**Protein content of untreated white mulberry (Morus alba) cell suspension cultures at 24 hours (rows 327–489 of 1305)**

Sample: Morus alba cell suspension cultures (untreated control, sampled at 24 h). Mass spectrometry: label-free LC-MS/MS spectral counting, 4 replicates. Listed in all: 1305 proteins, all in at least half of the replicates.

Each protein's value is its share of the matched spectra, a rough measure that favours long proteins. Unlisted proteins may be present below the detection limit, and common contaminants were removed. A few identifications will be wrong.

{"gene": "L484_024263", "accession": "W9QPK6", "protein": "Short-chain dehydrogenase TIC 32", "share (%)": 0.094}
{"gene": "L484_005105", "accession": "W9SI39", "protein": "Chaperonin CPN60-like 2", "share (%)": 0.094}
{"gene": "L484_026297", "accession": "W9RH22", "protein": "Complex III subunit II", "share (%)": 0.094}
{"gene": "L484_001759", "accession": "W9RQX7", "protein": "Probable quinone oxidoreductase", "share (%)": 0.094}
{"gene": "L484_021702", "accession": "W9S6R3", "protein": "3-oxoacyl-[acyl-carrier-protein] synthase", "share (%)": 0.094}
{"gene": "L484_006165", "accession": "W9QKG7", "protein": "Small ribosomal subunit protein eS1", "share (%)": 0.093}
{"gene": "L484_011225", "accession": "W9RUJ9", "protein": "Superoxide dismutase", "share (%)": 0.093}
{"gene": "L484_027798", "accession": "W9S1V8", "protein": "spermidine synthase", "share (%)": 0.093}
{"gene": "L484_021734", "accession": "W9RWE4", "protein": "Mitochondrial import receptor subunit TOM40-1-like protein", "share (%)": 0.093}
{"gene": "L484_012741", "accession": "W9R7X5", "protein": "14-3-3-like protein", "share (%)": 0.093}
{"gene": "L484_001167", "accession": "W9RWJ2", "protein": "serine--tRNA ligase", "share (%)": 0.092}
{"gene": "L484_017993", "accession": "W9RA79", "protein": "alanine transaminase", "share (%)": 0.092}
{"gene": "L484_013612", "accession": "W9QX41", "protein": "Dehydrogenase/reductase SDR family member 4", "share (%)": 0.091}
{"gene": "L484_019225", "accession": "W9QR00", "protein": "Peptidase C14 caspase domain-containing protein", "share (%)": 0.089}
{"gene": "L484_019320", "accession": "W9QWN6", "protein": "Putative S-adenosylmethionine-dependent methyltransferase", "share (%)": 0.089}
{"gene": "L484_024694", "accession": "W9RT74", "protein": "Glutathione peroxidase", "share (%)": 0.089}
{"gene": "L484_022430", "accession": "W9QSD8", "protein": "Proteasome subunit beta", "share (%)": 0.089}
{"gene": "L484_028032", "accession": "W9SFX3", "protein": "Activator of 90 kDa heat shock protein ATPase-1-like protein", "share (%)": 0.088}
{"gene": "L484_021346", "accession": "W9SIN9", "protein": "Pectin acetylesterase", "share (%)": 0.088}
{"gene": "L484_007962", "accession": "W9R010", "protein": "DNA-damage-repair/toleration protein", "share (%)": 0.088}
{"gene": "L484_012731", "accession": "W9R7W8", "protein": "Protein EXORDIUM", "share (%)": 0.087}
{"gene": "L484_005567", "accession": "W9QVZ3", "protein": "Small ribosomal subunit protein uS5", "share (%)": 0.087}
{"gene": "L484_023892", "accession": "W9RFW9", "protein": "UMP-CMP kinase", "share (%)": 0.087}
{"gene": "L484_027277", "accession": "W9QS57", "protein": "WD-40 repeat-containing protein MSI4", "share (%)": 0.087}
{"gene": "L484_020532", "accession": "W9SBA6", "protein": "Glutaredoxin", "share (%)": 0.087}
{"gene": "L484_021008", "accession": "W9QIN8", "protein": "40S ribosomal protein S19-1", "share (%)": 0.087}
{"gene": "L484_012597", "accession": "W9QVV0", "protein": "Uricase", "share (%)": 0.087}
{"gene": "L484_013579", "accession": "W9QPS3", "protein": "KH domain-containing protein", "share (%)": 0.087}
{"gene": "L484_004948", "accession": "W9RU22", "protein": "NADH dehydrogenase [ubiquinone] iron-sulfur protein 1", "share (%)": 0.087}
{"gene": "L484_014097", "accession": "W9RBY6", "protein": "UDP-glucuronate decarboxylase", "share (%)": 0.087}
{"gene": "L484_009012", "accession": "W9RHL2", "protein": "Proteasome subunit alpha type", "share (%)": 0.086}
{"gene": "L484_019147", "accession": "W9RGQ3", "protein": "Small nuclear ribonucleoprotein G", "share (%)": 0.086}
{"gene": "L484_018940", "accession": "W9RJW0", "protein": "Vignain", "share (%)": 0.086}
{"gene": "L484_003718", "accession": "W9S372", "protein": "Uncharacterized RNA-binding protein", "share (%)": 0.086}
{"gene": "L484_022506", "accession": "W9QUS4", "protein": "C2H2-type domain-containing protein", "share (%)": 0.085}
{"gene": "L484_005704", "accession": "W9QQ03", "protein": "60S ribosomal protein L23", "share (%)": 0.084}
{"gene": "L484_004271", "accession": "W9RJH3", "protein": "Inositol-1-monophosphatase", "share (%)": 0.084}
{"gene": "L484_011268", "accession": "W9RYX0", "protein": "3-isopropylmalate dehydratase", "share (%)": 0.084}
{"gene": "L484_016980", "accession": "W9QG57", "protein": "Aldo-keto reductase family 4 member C10", "share (%)": 0.084}
{"gene": "L484_020568", "accession": "W9SBD2", "protein": "Nuclear polyadenylated RNA-binding protein 4", "share (%)": 0.084}
{"gene": "L484_026009", "accession": "W9R7S9", "protein": "Ferredoxin--NADP reductase, chloroplastic", "share (%)": 0.084}
{"gene": "L484_027698", "accession": "W9RCI8", "protein": "Glutamate--glyoxylate aminotransferase 2", "share (%)": 0.084}
{"gene": "L484_005024", "accession": "W9RRW7", "protein": "SHSP domain-containing protein", "share (%)": 0.084}
{"gene": "L484_001831", "accession": "W9S434", "protein": "Elongation factor Tu", "share (%)": 0.083}
{"gene": "L484_011249", "accession": "W9RLU8", "protein": "Putative methionine--tRNA ligase", "share (%)": 0.083}
{"gene": "L484_002253", "accession": "W9SEC5", "protein": "Polyadenylate-binding protein", "share (%)": 0.083}
{"gene": "L484_024532", "accession": "W9RQR8", "protein": "Peptidyl-prolyl cis-trans isomerase", "share (%)": 0.083}
{"gene": "L484_021568", "accession": "W9S3B2", "protein": "DUF4057 domain-containing protein", "share (%)": 0.083}
{"gene": "rbcl", "accession": "A0A7U0IU28", "protein": "Ribulose bisphosphate carboxylase large chain", "share (%)": 0.083}
{"gene": "L484_027679", "accession": "W9RCN6", "protein": "GDSL esterase/lipase", "share (%)": 0.083}
{"gene": "L484_013867", "accession": "W9QYE6", "protein": "S-adenosylmethionine synthase", "share (%)": 0.082}
{"gene": "L484_020120", "accession": "W9RB93", "protein": "Apoptotic chromatin condensation inducer in the nucleus", "share (%)": 0.082}
{"gene": "L484_008699", "accession": "W9R8T3", "protein": "Phosphate carrier protein", "share (%)": 0.082}
{"gene": "L484_013680", "accession": "W9QQK4", "protein": "Proteasome subunit alpha type", "share (%)": 0.082}
{"gene": "L484_002486", "accession": "W9RTE1", "protein": "Putative carboxylesterase 6", "share (%)": 0.081}
{"gene": "L484_027227", "accession": "W9S189", "protein": "40S ribosomal protein S17-4", "share (%)": 0.081}
{"gene": "L484_027934", "accession": "W9SI03", "protein": "non-reducing end alpha-L-arabinofuranosidase", "share (%)": 0.081}
{"gene": "L484_020742", "accession": "W9QUF8", "protein": "NHP2-like protein 1", "share (%)": 0.081}
{"gene": "L484_027144", "accession": "W9S144", "protein": "Putative oxidoreductase", "share (%)": 0.08}
{"gene": "L484_027762", "accession": "W9S1Q2", "protein": "protein-disulfide reductase", "share (%)": 0.08}
{"gene": "L484_020098", "accession": "W9RLQ2", "protein": "SHSP domain-containing protein", "share (%)": 0.08}
{"gene": "L484_003233", "accession": "W9QG68", "protein": "EF-hand domain-containing protein", "share (%)": 0.08}
{"gene": "L484_008120", "accession": "W9QMT6", "protein": "IAA-amino acid hydrolase ILR1-like 4", "share (%)": 0.079}
{"gene": "L484_009000", "accession": "W9QTA2", "protein": "60S acidic ribosomal protein P2B", "share (%)": 0.079}
{"gene": "L484_027802", "accession": "W9RD44", "protein": "Serine/arginine-rich splicing factor 7", "share (%)": 0.079}
{"gene": "L484_004124", "accession": "W9SNS7", "protein": "Serine hydroxymethyltransferase", "share (%)": 0.078}
{"gene": "L484_003223", "accession": "W9QG40", "protein": "Acetyltransferase component of pyruvate dehydrogenase complex", "share (%)": 0.078}
{"gene": "L484_013629", "accession": "W9QM42", "protein": "Fumarylacetoacetase", "share (%)": 0.078}
{"gene": "L484_002343", "accession": "W9RZ26", "protein": "Pyruvate kinase", "share (%)": 0.077}
{"gene": "L484_013137", "accession": "W9RM55", "protein": "glycine--tRNA ligase", "share (%)": 0.077}
{"gene": "L484_017330", "accession": "W9RRN1", "protein": "PB1 domain-containing protein", "share (%)": 0.077}
{"gene": "L484_027775", "accession": "W9RCR1", "protein": "Single-stranded DNA binding protein Ssb-like OB fold domain-containing protein", "share (%)": 0.077}
{"gene": "L484_012596", "accession": "W9QTD4", "protein": "Apoptosis-inducing factor-A-like protein", "share (%)": 0.077}
{"gene": "L484_024708", "accession": "W9R4M5", "protein": "2-isopropylmalate synthase", "share (%)": 0.077}
{"gene": "L484_026756", "accession": "W9SD68", "protein": "inorganic diphosphatase", "share (%)": 0.077}
{"gene": "L484_017721", "accession": "W9T057", "protein": "DEAD-box ATP-dependent RNA helicase 53", "share (%)": 0.077}
{"gene": "L484_002597", "accession": "W9RT39", "protein": "Nascent polypeptide-associated complex subunit alpha-like protein 2", "share (%)": 0.077}
{"gene": "L484_026500", "accession": "W9QZ15", "protein": "Endoplasmin-like protein", "share (%)": 0.075}
{"gene": "L484_005460", "accession": "W9S0E7", "protein": "Proteasome subunit beta", "share (%)": 0.074}
{"gene": "L484_026700", "accession": "W9T0U7", "protein": "60S ribosomal protein L8", "share (%)": 0.074}
{"gene": "L484_005071", "accession": "W9RVQ7", "protein": "Chaperonin 60 subunit beta 2", "share (%)": 0.074}
{"gene": "V5XVK5", "accession": "V5XVK5", "protein": "Osmotin", "share (%)": 0.074}
{"gene": "THI1", "accession": "W9S2E9", "protein": "Thiamine thiazole synthase, chloroplastic", "share (%)": 0.074}
{"gene": "L484_007218", "accession": "W9QTQ3", "protein": "Polyadenylate-binding protein", "share (%)": 0.074}
{"gene": "L484_010046", "accession": "W9RU12", "protein": "Dienelactone hydrolase domain-containing protein", "share (%)": 0.074}
{"gene": "L484_025292", "accession": "W9S4Z7", "protein": "Protein TOC75-3", "share (%)": 0.074}
{"gene": "L484_022283", "accession": "W9SGS7", "protein": "Single-stranded DNA-binding protein", "share (%)": 0.074}
{"gene": "L484_018683", "accession": "W9S9W6", "protein": "Uncharacterized RNA-binding protein", "share (%)": 0.074}
{"gene": "L484_009891", "accession": "W9S1Z5", "protein": "Mitochondrial glycoprotein", "share (%)": 0.073}
{"gene": "L484_003291", "accession": "W9R3F0", "protein": "Histone deacetylase HDT1", "share (%)": 0.073}
{"gene": "L484_021189", "accession": "W9SHG8", "protein": "Outer envelope pore protein 24", "share (%)": 0.073}
{"gene": "L484_014978", "accession": "W9SAG2", "protein": "Putative splicing factor 3A subunit 1", "share (%)": 0.073}
{"gene": "L484_004901", "accession": "W9R3S0", "protein": "phosphoribosylformylglycinamidine cyclo-ligase", "share (%)": 0.073}
{"gene": "L484_014140", "accession": "W9R965", "protein": "Plastid-lipid-associated protein", "share (%)": 0.073}
{"gene": "L484_020618", "accession": "W9SXH6", "protein": "Lactoylglutathione lyase", "share (%)": 0.072}
{"gene": "L484_026650", "accession": "W9SKI7", "protein": "3-dehydroquinate synthase, chloroplastic", "share (%)": 0.072}
{"gene": "L484_020362", "accession": "W9S476", "protein": "NADP-dependent alkenal double bond reductase P2", "share (%)": 0.072}
{"gene": "L484_003376", "accession": "W9QXL6", "protein": "Putative carboxylesterase 2", "share (%)": 0.072}
{"gene": "L484_015029", "accession": "W9S741", "protein": "Ras-related protein RABA1f", "share (%)": 0.072}
{"gene": "L484_018081", "accession": "W9QV79", "protein": "Heat shock 70 kDa protein", "share (%)": 0.072}
{"gene": "L484_016448", "accession": "W9R816", "protein": "Dihydrolipoamide acetyltransferase component of pyruvate dehydrogenase complex", "share (%)": 0.072}
{"gene": "L484_025998", "accession": "W9R7J9", "protein": "Obg-like ATPase 1", "share (%)": 0.072}
{"gene": "L484_013471", "accession": "W9QZE3", "protein": "RNA helicase", "share (%)": 0.072}
{"gene": "L484_009738", "accession": "W9QCW7", "protein": "ATP-dependent Clp protease proteolytic subunit", "share (%)": 0.072}
{"gene": "L484_025149", "accession": "W9RAQ1", "protein": "CCT-theta", "share (%)": 0.072}
{"gene": "L484_013221", "accession": "W9SSL4", "protein": "L-ascorbate oxidase-like protein", "share (%)": 0.072}
{"gene": "L484_014915", "accession": "W9QZE4", "protein": "acetylglutamate kinase", "share (%)": 0.072}
{"gene": "L484_004410", "accession": "W9SKK2", "protein": "Ubiquitin receptor RAD23", "share (%)": 0.072}
{"gene": "L484_011633", "accession": "W9RQF9", "protein": "RNA helicase", "share (%)": 0.071}
{"gene": "L484_017703", "accession": "W9SM97", "protein": "Heat shock 70 kDa protein 17", "share (%)": 0.069}
{"gene": "L484_024255", "accession": "W9QHB9", "protein": "Aminopeptidase N", "share (%)": 0.069}
{"gene": "L484_009515", "accession": "W9RCA0", "protein": "C2 domain-containing protein", "share (%)": 0.068}
{"gene": "L484_001647", "accession": "W9SL37", "protein": "Mitochondrial import receptor subunit TOM20", "share (%)": 0.068}
{"gene": "L484_016821", "accession": "W9SF29", "protein": "Dihydrolipoamide acetyltransferase component of pyruvate dehydrogenase complex", "share (%)": 0.068}
{"gene": "L484_011120", "accession": "W9QFI6", "protein": "Pectinesterase", "share (%)": 0.068}
{"gene": "L484_018948", "accession": "W9RSM5", "protein": "protein-L-isoaspartate(D-aspartate) O-methyltransferase", "share (%)": 0.068}
{"gene": "L484_020326", "accession": "W9RN40", "protein": "Guanosine nucleotide diphosphate dissociation inhibitor", "share (%)": 0.068}
{"gene": "hsp70", "accession": "A0A0K1P7S8", "protein": "Heat shock 70 kDa protein", "share (%)": 0.067}
{"gene": "L484_014362", "accession": "W9RKW6", "protein": "Endochitinase 1", "share (%)": 0.067}
{"gene": "L484_007317", "accession": "W9RQ16", "protein": "60S ribosomal protein L21-2", "share (%)": 0.067}
{"gene": "L484_008077", "accession": "W9R2X5", "protein": "Imidazole glycerol phosphate synthase hisHF", "share (%)": 0.067}
{"gene": "L484_004459", "accession": "W9QUI9", "protein": "40S ribosomal protein S18", "share (%)": 0.067}
{"gene": "L484_002590", "accession": "W9SNM7", "protein": "Proteasome subunit beta", "share (%)": 0.067}
{"gene": "L484_007913", "accession": "W9R339", "protein": "Eukaryotic translation initiation factor 3 subunit J", "share (%)": 0.067}
{"gene": "L484_009608", "accession": "W9SHZ4", "protein": "protein-serine/threonine phosphatase", "share (%)": 0.067}
{"gene": "L484_017497", "accession": "W9QLJ3", "protein": "Pyruvate dehydrogenase E1 component subunit beta", "share (%)": 0.067}
{"gene": "L484_009633", "accession": "W9RF35", "protein": "Glycine cleavage system H protein", "share (%)": 0.067}
{"gene": "P5CRI", "accession": "A0A7S8MU93", "protein": "Pyrroline-5-carboxylate reductase", "share (%)": 0.067}
{"gene": "L484_026880", "accession": "W9R5Z3", "protein": "Chaperonin CPN60-2", "share (%)": 0.066}
{"gene": "L484_016256", "accession": "W9R2Z0", "protein": "acetylornithine transaminase", "share (%)": 0.066}
{"gene": "L484_018550", "accession": "W9QGZ6", "protein": "Glycine-rich RNA-binding protein 7", "share (%)": 0.066}
{"gene": "L484_026338", "accession": "W9R8F1", "protein": "UDP-glucuronate decarboxylase", "share (%)": 0.066}
{"gene": "L484_013341", "accession": "W9RXT4", "protein": "sulfate adenylyltransferase", "share (%)": 0.066}
{"gene": "L484_012628", "accession": "W9SHL7", "protein": "DNA-damage-repair/toleration protein", "share (%)": 0.066}
{"gene": "L484_009630", "accession": "W9R4M4", "protein": "Protein TIC 40, chloroplastic", "share (%)": 0.066}
{"gene": "L484_007761", "accession": "W9RYP8", "protein": "cysteine desulfurase", "share (%)": 0.066}
{"gene": "L484_002798", "accession": "W9SXQ4", "protein": "fructokinase", "share (%)": 0.065}
{"gene": "L484_004691", "accession": "W9S9M2", "protein": "Calnexin homolog", "share (%)": 0.065}
{"gene": "IDS", "accession": "A0A1D8KVW5", "protein": "4-hydroxy-3-methylbut-2-enyl diphosphate reductase", "share (%)": 0.065}
{"gene": "L484_018090", "accession": "W9R5T2", "protein": "RRM domain-containing protein", "share (%)": 0.064}
{"gene": "L484_022083", "accession": "W9RPL7", "protein": "DNA sliding clamp PCNA", "share (%)": 0.064}
{"gene": "L484_022629", "accession": "W9RGL2", "protein": "Threonine dehydratase", "share (%)": 0.064}
{"gene": "L484_007114", "accession": "W9RRE1", "protein": "Glycine-rich RNA-binding protein 2", "share (%)": 0.063}
{"gene": "L484_018328", "accession": "W9QGE4", "protein": "NifU-like protein 4", "share (%)": 0.063}
{"gene": "L484_013569", "accession": "W9QPR4", "protein": "Pro-resilin", "share (%)": 0.062}
{"gene": "L484_011926", "accession": "W9QIC5", "protein": "Protein usf", "share (%)": 0.062}
{"gene": "ACT2", "accession": "E7D7Z3", "protein": "Actin 2", "share (%)": 0.062}
{"gene": "L484_024564", "accession": "W9RTB3", "protein": "Putative ankyrin repeat protein", "share (%)": 0.062}
{"gene": "L484_009329", "accession": "W9RF04", "protein": "Putative aminotransferase y4uB", "share (%)": 0.062}
{"gene": "L484_018677", "accession": "W9S797", "protein": "MORF/ORRM1/DAG-like MORF domain-containing protein", "share (%)": 0.062}
{"gene": "L484_004540", "accession": "W9SJA0", "protein": "Protein FLX-like 3", "share (%)": 0.062}
{"gene": "L484_005136", "accession": "W9QF69", "protein": "Cytochrome c oxidase subunit 5b-2", "share (%)": 0.062}
{"gene": "L484_021397", "accession": "W9RHF1", "protein": "Peroxisomal and mitochondrial division factor 2", "share (%)": 0.062}
{"gene": "L484_001146", "accession": "W9RIP4", "protein": "Heterodimeric geranylgeranyl pyrophosphate synthase small subunit", "share (%)": 0.062}
{"gene": "L484_017382", "accession": "W9R519", "protein": "Putative calcium-binding protein CML27", "share (%)": 0.062}
{"gene": "L484_008835", "accession": "W9RHB5", "protein": "E2 ubiquitin-conjugating enzyme", "share (%)": 0.061}
{"gene": "L484_026432", "accession": "W9QNW9", "protein": "Ras GTPase-activating protein-binding protein 1", "share (%)": 0.061}
{"gene": "L484_014913", "accession": "W9R9R3", "protein": "aspartate--tRNA ligase", "share (%)": 0.061}
{"gene": "L484_008170", "accession": "W9SXT6", "protein": "Subtilisin-like protease", "share (%)": 0.061}
{"gene": "L484_018475", "accession": "W9SE23", "protein": "Peroxidase", "share (%)": 0.061}
{"gene": "L484_020691", "accession": "W9QUB9", "protein": "3'(2'),5'-bisphosphate nucleotidase", "share (%)": 0.061}
{"gene": "L484_021659", "accession": "W9S6M3", "protein": "Calcyclin-binding protein", "share (%)": 0.061}
{"gene": "L484_014869", "accession": "W9S209", "protein": "Heterogeneous nuclear ribonucleoprotein 27C", "share (%)": 0.06}